# NDUFA6 (NADH dehydrogenase [ubiquinone] 1 alpha subcomplex subunit 6), Homo sapiens (entries 1 to 274 of 823)

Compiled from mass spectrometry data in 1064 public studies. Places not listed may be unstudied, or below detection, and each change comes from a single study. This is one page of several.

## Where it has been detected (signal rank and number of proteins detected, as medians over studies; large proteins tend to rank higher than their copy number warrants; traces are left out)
  myocardium — no. 160 of 2800 (1 study)
  sensorimotor cortex — no. 220 of 3200 (1 study)
  Purkinje cells — no. 250 of 3400 (1 study)
  interventricular septum — no. 340 of 5400 (1 study)
  left ventricle — no. 330 of 5000 (5 studies, 250 to 480)
  left atrium — no. 360 of 5300 (1 study)
  middle temporal gyrus — no. 290 of 3200 (1 study)
  right ventricle myocardium — no. 300 of 2600 (1 study)
  heart left ventricle — no. 340 of 3100 (5 studies, 140 to 450)
  right atrium — no. 450 of 5200 (2 studies, 330 to 570)
  heart — no. 320 of 2400 (6 studies, 170 to 460)
  soleus muscle — no. 440 of 4700 (2 studies, 300 to 590)
  temporal cortex — no. 450 of 4800 (2 studies, 280 to 620)
  muscle-tendon tissue — no. 370 of 3000 (1 study)
  left ventricle myocardium — no. 360 of 2700 (3 studies, 290 to 370)
  cerebral cortex — no. 550 of 5500 (5 studies, 380 to 2000)
  amygdala — no. 310 of 1700 (1 study)
  skeletal muscle fibers — no. 360 of 2200 (7 studies, 280 to 470)
  right atrial appendage — no. 510 of 3900 (1 study)
  substantia nigra — no. 470 of 3200 (4 studies, 390 to 990)
  rectal cancer — no. 540 of 4000 (1 study)
  skeletal muscle — no. 460 of 2200 (15 studies, middle half 400 to 640)
  PEO1 cells — no. 800 of 6300 (1 study)
  jejunal enterocytes — no. 800 of 6200 (1 study)
  N/TERT-1 keratinocytes — no. 850 of 6900 (1 study)
  SK-N-BE(2)-C cells — no. 740 of 4700 (1 study)
  teratoma — no. 650 of 3400 (1 study)
  cerebellum — no. 680 of 3500 (4 studies, 620 to 1900)
  OV231 cells — no. 980 of 7200 (1 study)
  premotor cortex — no. 710 of 3700 (1 study)
  microglia — no. 1000 of 7200 (1 study)
  mesenchymal stem cells — no. 980 of 6800 (3 studies, 710 to 2700)
  occipital cortex — no. 740 of 3800 (1 study)
  prostate tumor orthograft (Homo sapiens with Mus musculus) — no. 660 of 3000 (1 study)
  MAST109 cells — no. 1100 of 8700 (1 study)
  CA1 region of hippocampus — no. 900 of 5300 (1 study)
  Merkel cell carcinoma xenograft tumor (Homo sapiens with Mus musculus) — no. 1300 of 11000 (1 study)
  cerebellar cortex — no. 490 of 1500 (1 study)
  prostate cancer cells — no. 1100 of 7100 (3 studies, 540 to 2600)
  hippocampus — no. 830 of 4200 (3 studies, 790 to 1000)
  cardiac organoids — no. 930 of 5200 (2 studies, 660 to 1200)
  colon goblet cells — no. 1100 of 6800 (1 study)
  neural retina — no. 370 of 810 (1 study)
  differentiated neural progenitor cells — no. 1000 of 5900 (1 study)
  Mast97 cells — no. 1200 of 8700 (1 study)
  parietal cortex — no. 800 of 3700 (1 study)
  BE(2)-C cells — no. 980 of 5400 (2 studies, 710 to 1200)
  KCNR cells — no. 1200 of 8700 (1 study)
  NUGC-4 cells — no. 640 of 2300 (1 study)
  neurons — no. 1000 of 5800 (1 study)
  VL-17A cells — no. 1100 of 6100 (1 study)
  iPSC-derived microglia — no. 1100 of 6500 (3 studies, 1100 to 2000)
  double-positive cells — no. 1000 of 5800 (1 study)
  primary hepatocytes — no. 980 of 4900 (3 studies, 940 to 1100)
  astrocytes (Homo sapiens with Human immunodeficiency virus 1 with Severe acute respiratory syndrome coronavirus 2) — no. 1000 of 5600 (1 study)
  kidney cortex — no. 960 of 4600 (2 studies, 920 to 990)
  perirhinal cortex — no. 1000 of 4900 (1 study)
  type 1 skeletal muscle fibers — no. 620 of 1900 (1 study)
  kidney — no. 760 of 2700 (8 studies, middle half 640 to 1200)
  SK-N-BE(2) cells — no. 1200 of 6600 (2 studies, 1100 to 1200)
  adrenal gland — no. 1200 of 6300 (3 studies, 390 to 2900)
  iPSC-derived dopaminergic neurons — no. 1400 of 8800 (1 study)
  SaOS-2 cells — no. 1100 of 5400 (2 studies, 780 to 1400)
  neuroblastoma cells — no. 920 of 3800 (1 study)
  sperm — no. 1000 of 4500 (6 studies, 800 to 3600)
  white matter — no. 840 of 3100 (4 studies, 710 to 1200)
  astrocytes (Homo sapiens with Severe acute respiratory syndrome coronavirus 2) — no. 1100 of 5600 (1 study)
  temporal lobe — no. 930 of 3800 (1 study)
  retina — no. 970 of 4100 (2 studies, 600 to 1300)
  brain — no. 1000 of 4700 (5 studies, 820 to 1200)
  cultured cancer cells — no. 1400 of 8300 (1 study)
  occipital artery — no. 990 of 4200 (1 study)
  Calu-3 cells — no. 1300 of 7400 (2 studies, 730 to 1900)
  293T cells (Homo sapiens with Severe acute respiratory syndrome coronavirus 2) — no. 1400 of 7600 (1 study)
  mobilized peripheral blood CD34+ cells — no. 1400 of 8300 (1 study)
  entorhinal cortex — no. 1100 of 4800 (1 study)
  neural progenitor cells — no. 1300 of 7300 (3 studies, 590 to 1800)
  prefrontal cortex — no. 1100 of 5000 (2 studies, 470 to 1700)
  bile duct — no. 1100 of 4600 (1 study)
  leukemic stem/progenitor cells — no. 1400 of 7800 (1 study)
  IMR-32 cells — no. 900 of 3200 (1 study)
  pancreas — no. 1100 of 4500 (5 studies, 870 to 1500)
  CD4+ CAR-T cells — no. 1200 of 5100 (1 study)
  LGG275 astrocytoma cells — no. 1200 of 5300 (1 study)
  CD4+CCR6+ T cells — no. 1100 of 5000 (1 study)
  OMM2.3 cells — no. 940 of 3300 (1 study)
  frontal cortex — no. 1000 of 3900 (4 studies, 760 to 1600)
  OV81.2 cells — no. 1400 of 7200 (1 study)
  pelvis bone marrow — no. 1200 of 5500 (1 study)
  liver sinusoidal endothelial cells — no. 1400 of 6800 (1 study)
  anterior lens capsule — no. 1200 of 5500 (1 study)
  iPSC-derived astrocytes (Homo sapiens with JC polyomavirus) — no. 1500 of 7600 (1 study)
  telencephalic organoids — no. 1300 of 5900 (1 study)
  LNCaP cells — no. 1400 of 6100 (6 studies, 1000 to 2900)
  QH cells — no. 1000 of 3500 (1 study)
  proximal tubular epithelial cells — no. 1400 of 6400 (1 study)
  hepatocytes — no. 1100 of 3800 (6 studies, 650 to 1300)
  PSN1 cells — no. 1600 of 8900 (1 study)
  jejunal mucosa — no. 1400 of 6400 (1 study)
  temporal artery — no. 1100 of 4200 (1 study)
  iPSC-derived neurons — no. 1400 of 6800 (6 studies, 1300 to 2600)
  SK-N-BE(2) cells (Homo sapiens with Human alphaherpesvirus 3) — no. 1300 of 5600 (1 study)
  KM12C cells — no. 1500 of 6800 (1 study)
  TT cells — no. 1600 of 8100 (1 study)
  induced hepatocytes — no. 1400 of 5900 (1 study)
  hippocampal graft (Homo sapiens with Mus musculus) — no. 1600 of 7600 (1 study)
  blastocyst — no. 1400 of 5800 (1 study)
  duodenum — no. 700 of 1500 (1 study)
  liver spheroids — no. 1100 of 3700 (2 studies, 910 to 1300)
  iPSC-derived cardiomyocytes — no. 1400 of 6000 (7 studies, 850 to 2200)
  MUTZ-3 cells — no. 1200 of 4200 (1 study)
  Huh7 cells (Homo sapiens with SARS coronavirus) — no. 1500 of 6500 (1 study)
  type 2 skeletal muscle fibers — no. 800 of 1900 (1 study)
  patient-derived glioblastoma cells — no. 1200 of 4100 (1 study)
  22Rv1 cells — no. 1400 of 5600 (6 studies, 1000 to 2600)
  lung adenocarcinoma cells — no. 1600 of 7100 (2 studies, 1200 to 1900)
  skin tumor — no. 1500 of 6500 (1 study)
  2-cell embryo — no. 1500 of 6100 (1 study)
  monocytes (Homo sapiens with Zika virus) — no. 1000 of 2800 (1 study)
  enteroids — no. 1500 of 6300 (1 study)
  low-grade serous ovarian carcinoma cell lines — no. 1400 of 5500 (1 study)
  SK-MEL-147 cells — no. 1700 of 8000 (1 study)
  vertebra bone marrow — no. 1400 of 5400 (1 study)
  Ramos cells — no. 1300 of 4500 (5 studies, 910 to 2700)
  trophectoderm-like cells — no. 1800 of 8600 (1 study)
  olfactory bulb — no. 1000 of 2700 (1 study)
  BLM cells — no. 1700 of 7700 (1 study)
  medulloblastoma tumor — no. 1800 of 8300 (1 study)
  293T cells — no. 1400 of 5400 (2 studies, 1300 to 1600)
  MKN45 cells — no. 970 of 2400 (1 study)
  pancreatic β-like cell spheroids — no. 960 of 2400 (1 study)
  colon — no. 1000 of 2700 (7 studies, 680 to 1500)
  limbal epithelial stem cells — no. 1300 of 4100 (1 study)
  dentate gyrus — no. 1400 of 4900 (1 study)
  SU.86.86 cells — no. 1800 of 7900 (1 study)
  exocrine pancreas parenchyma — no. 1500 of 5900 (1 study)
  OPM-2 cells — no. 1800 of 8100 (1 study)
  transplanted colon organoids — no. 1400 of 4700 (1 study)
  pancreatic cancer cells — no. 1400 of 5100 (2 studies, 610 to 2300)
  HepaRG cells — no. 950 of 2200 (3 studies, 810 to 1400)
  exocrine pancreas — no. 1500 of 5800 (2 studies, 1400 to 1700)
  KYSE-270 cells — no. 1900 of 8300 (1 study)
  colon organoids — no. 1500 of 5400 (2 studies, 1300 to 1700)
  Huh7 cells (Homo sapiens with MERS coronavirus) — no. 1700 of 6900 (1 study)
  intestinal organoid monolayers (Homo sapiens with microbial community) — no. 1600 of 6300 (1 study)
  hepatic progenitor cells — no. 1200 of 3400 (1 study)
  astrocytes — no. 1400 of 4800 (2 studies, 1200 to 1600)
  liver metastasis — no. 1700 of 7000 (1 study)
  HCT-15 cells — no. 1600 of 5900 (2 studies, 1000 to 2200)
  Huh7 xenograft tumor (Homo sapiens with Mus musculus) — no. 1400 of 4400 (1 study)
  liver — no. 1400 of 4800 (17 studies, middle half 1200 to 2200)
  glioblastoma primary cells — no. 1200 of 3200 (1 study)
  kidney endothelial cells — no. 1900 of 8500 (1 study)
  GSC456 glioblastoma stem cells — no. 1800 of 7000 (1 study)
  Huh7 cells — no. 1800 of 7300 (10 studies, middle half 1600 to 2400)
  AGS cells — no. 1500 of 5300 (3 studies, 1300 to 3800)
  LP-1 cells — no. 1900 of 8100 (1 study)
  germinal vesicle oocytes — no. 1600 of 6000 (1 study)
  hepatic stellate cells — no. 1700 of 6400 (1 study)
  THP-1 cells (Homo sapiens with Semliki Forest virus) — no. 1500 of 4900 (1 study)
  coronary artery endothelial cells — no. 1500 of 4700 (3 studies, 990 to 1700)
  PNT1A cells — no. 1600 of 5300 (1 study)
  prostate cancer organoids — no. 1800 of 7100 (1 study)
  left atrial appendage — no. 1000 of 2200 (1 study)
  C3A cells — no. 1300 of 3400 (1 study)
  colorectal cancer organoids — no. 1700 of 6200 (3 studies, 1600 to 2900)
  neural stem cells — no. 2000 of 8400 (2 studies, 1900 to 2000)
  iPSC-derived midbrain dopaminergic neurons — no. 1800 of 6800 (2 studies, 1100 to 2500)
  fibroblasts (Homo sapiens with Human betaherpesvirus 5) — no. 1800 of 6900 (1 study)
  NCI-H1975 cells — no. 1900 of 7900 (1 study)
  A431 cells — no. 1900 of 7900 (3 studies, 1400 to 2200)
  glioblastoma cells — no. 1800 of 6400 (5 studies, 1100 to 4100)
  JeKo-1 cells — no. 1600 of 5500 (1 study)
  stem cell-derived cerebral organoids — no. 1600 of 5600 (1 study)
  CD34+ hematopoietic stem/progenitor cells — no. 1900 of 7000 (1 study)
  naive T cells — no. 1600 of 5400 (1 study)
  iPSC-derived cardiac cells — no. 1800 of 6800 (1 study)
  skull bone marrow — no. 1500 of 4300 (1 study)
  CuFi-5 cells — no. 1400 of 3700 (1 study)
  H1299 cells — no. 1900 of 7500 (2 studies)
  AMO-1 cells — no. 1400 of 3900 (2 studies, 1300 to 1500)
  HepG2 cells — no. 1700 of 6000 (20 studies, middle half 1400 to 2200)
  brainstem organoids — no. 1200 of 3000 (1 study)
  stratum corneum — no. 1300 of 3500 (1 study)
  DKFZ-BT66 cells — no. 1700 of 5700 (1 study)
  colorectal tumor — no. 1900 of 7000 (2 studies, 1700 to 2100)
  kidney organoids — no. 1500 of 4200 (1 study)
  endothelial colony forming cells — no. 2100 of 8300 (1 study)
  MV4-11 cells — no. 1800 of 6300 (6 studies, 1400 to 2500)
  pancreatic duct-like organoids — no. 1600 of 5200 (2 studies, 1500 to 1800)
  dermal fibroblasts — no. 1700 of 5700 (7 studies, 1500 to 2800)
  T-ALL cells — no. 2000 of 7500 (1 study)
  melanoma — no. 1800 of 6100 (2 studies, 1100 to 2500)
  blood platelets — no. 1500 of 4100 (1 study)
  ChiPS4 cells — no. 1400 of 3900 (1 study)
  NCI-H23 cells — no. 1800 of 6100 (2 studies, 1200 to 2400)
  pelvis — no. 1700 of 5400 (1 study)
  Calu-3 cells (Homo sapiens with Severe acute respiratory syndrome coronavirus 2) — no. 2000 of 7400 (4 studies, 1300 to 2500)
  induced neurons — no. 1900 of 6700 (4 studies, 1600 to 4100)
  meibomian gland carcinoma cells — no. 1500 of 3800 (1 study)
  HFF-1 cells (Homo sapiens with Human betaherpesvirus 5) — no. 1700 of 5100 (1 study)
  hepatocyte-like cells — no. 1400 of 3300 (1 study)
  SeAx cells — no. 1400 of 3500 (1 study)
  HT-29 cells — no. 2200 of 8300 (4 studies, 1300 to 3200)
  MEG-01 cells — no. 2100 of 7300 (2 studies, 1700 to 2400)
  RH36 cells — no. 1600 of 4300 (1 study)
  thyroid — no. 1100 of 2200 (1 study)
  intracellular in epithelial cells (Pseudomonas aeruginosa with Homo sapiens) — no. 1600 of 4200 (1 study)
  tubulointerstitium — no. 860 of 1300 (1 study)
  brain endothelial cells — no. 2200 of 8500 (1 study)
  craniopharyngioma — no. 1500 of 3600 (1 study)
  SW480 cells — no. 2100 of 7400 (6 studies, 1600 to 3200)
  MCF10A cells — no. 1900 of 6000 (8 studies, middle half 1500 to 2100)
  lung endothelial cells — no. 2200 of 8500 (1 study)
  BT12 cells — no. 1200 of 2400 (1 study)
  kidney tubules — no. 1700 of 5000 (1 study)
  skin organoid epidermis — no. 2000 of 7100 (1 study)
  KM12SM cells — no. 2000 of 6700 (1 study)
  valve interstitial cells — no. 2100 of 7600 (1 study)
  SF188 cells — no. 1300 of 2800 (1 study)
  cardiac fibroblasts — no. 1600 of 3900 (1 study)
  OKF6/TERT1 cells — no. 1600 of 4100 (1 study)
  THP-1 cells — no. 1900 of 6000 (11 studies, middle half 1300 to 2300)
  EBC-1 cells — no. 2100 of 7100 (1 study)
  OVCAR-3 cells — no. 2300 of 8700 (2 studies, 1600 to 3000)
  liver endothelial cells — no. 2300 of 8400 (1 study)
  A549-ACE2 cells (Homo sapiens with Severe acute respiratory syndrome-related coronavirus) — no. 1900 of 5700 (1 study)
  Huh7 cells (Homo sapiens with Severe acute respiratory syndrome coronavirus 2) — no. 1900 of 5900 (2 studies, 1200 to 2600)
  esophageal epithelium — no. 1300 of 2500 (1 study)
  head and neck squamous cell carcinoma tumor — no. 2400 of 9200 (1 study)
  OCI-AML5 cells — no. 1900 of 5900 (1 study)
  A549 cells (Homo sapiens with Human adenovirus C serotype 5) — no. 1900 of 5600 (1 study)
  Jurkat cells — no. 2000 of 6500 (13 studies, middle half 1700 to 2900)
  memory T cells — no. 1900 of 5500 (1 study)
  stem cell-derived cardiomyocyte aggregates — no. 1600 of 4000 (1 study)
  BT40 cells — no. 1700 of 4600 (1 study)
  HSB-2 cells — no. 1500 of 3300 (1 study)
  glioblastoma tumor — no. 1400 of 3100 (1 study)
  hepatocyte spheroids — no. 1500 of 3200 (3 studies, 1100 to 1600)
  bronchoalveolar lavage fluid — no. 1700 of 4600 (1 study)
  induced pluripotent stem cells — no. 2200 of 7500 (16 studies, middle half 2000 to 2600)
  skull — no. 1800 of 5100 (1 study)
  breast tumor — no. 1800 of 4600 (5 studies, 810 to 2400)
  SIG-M5 cells — no. 2000 of 5800 (1 study)
  imBMEP-A cells — no. 1500 of 3500 (1 study)
  aortic endothelial cells — no. 2400 of 8600 (1 study)
  RPE1 cells — no. 1800 of 4600 (3 studies, 1600 to 2200)
  MelJuSo cells — no. 1900 of 5000 (2 studies, 1600 to 2100)
  motor cortex — no. 1400 of 3000 (1 study)
  esophagus — no. 2000 of 5800 (3 studies, 1400 to 2400)
  A2780 cells — no. 2200 of 7300 (3 studies, 1300 to 3000)
  Ewing sarcoma cells — no. 2200 of 7300 (1 study)
  bronchial epithelial cells (Homo sapiens with Severe acute respiratory syndrome coronavirus 2) — no. 1900 of 5400 (1 study)
  terminal ileum — no. 1000 of 1500 (1 study)
  MDA-MB-436 cells — no. 1100 of 1600 (1 study)
  PC-3 cells — no. 2200 of 6900 (7 studies, 1400 to 4400)
  SK-OV-3 cells — no. 1700 of 4400 (2 studies, 1700 to 1800)
  SD-1 cells — no. 2000 of 5700 (1 study)
  OE33 cells — no. 1800 of 4600 (2 studies, 1200 to 2400)
  MOLM-13 cells — no. 2000 of 5800 (3 studies, 810 to 2300)
  lymphoma cell lines — no. 2500 of 9100 (1 study)
  HEK293 cells — no. 2200 of 6800 (35 studies, middle half 1800 to 3000)
  U251 cells — no. 2000 of 5400 (3 studies, 1600 to 2900)
  SW1463 cells — no. 2500 of 8600 (1 study)
  osteoblasts — no. 2200 of 7100 (1 study)
  SCC-25 cells — no. 1500 of 3300 (1 study)
  endothelial cells — no. 1400 of 2700 (2 studies, 620 to 2100)
  bone marrow plasma cells — no. 1900 of 4900 (2 studies, 1100 to 2600)
  brainstem — no. 1700 of 4000 (1 study)
  ovarian tumor — no. 2300 of 7300 (3 studies, 1300 to 2400)
  cancer cell lines — no. 2200 of 6900 (2 studies, 1900 to 2600)
  H441 cells — no. 2300 of 7600 (3 studies, 780 to 3400)
  T47D cells — no. 1800 of 4300 (8 studies, middle half 1300 to 2400)
  lung tumor — no. 1900 of 5100 (4 studies, 1500 to 2400)